Bos taurus HSPA1A Heat shock 70 kDa protein 1A

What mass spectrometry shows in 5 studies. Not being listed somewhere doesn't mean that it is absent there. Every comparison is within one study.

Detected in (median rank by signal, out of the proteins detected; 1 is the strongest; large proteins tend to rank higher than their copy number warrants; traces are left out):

- arcuate nucleus  no. 87 of 4300 (1 study)
- cerebral cortex  no. 240 of 1200 (1 study)
- blood serum  no. 150 of 400 (1 study)

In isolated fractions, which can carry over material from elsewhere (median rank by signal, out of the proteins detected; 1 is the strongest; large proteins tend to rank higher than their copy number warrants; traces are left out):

- fetal bovine serum, small extracellular vesicles  no. 97 of 800 (1 study)
- seminal plasma, extracellular vesicles  no. 300 of 1800 (1 study)

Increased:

- heat inactivation after EV depletion vs no heat inactivation — small extracellular vesicles isolated by ultracentrifugation from foetal bovine serum — 2.9-fold (n=3)
- heat inactivation after EV depletion vs heat inactivation before EV depletion — small extracellular vesicles isolated by ultracentrifugation from foetal bovine serum — 2.7-fold (n=3)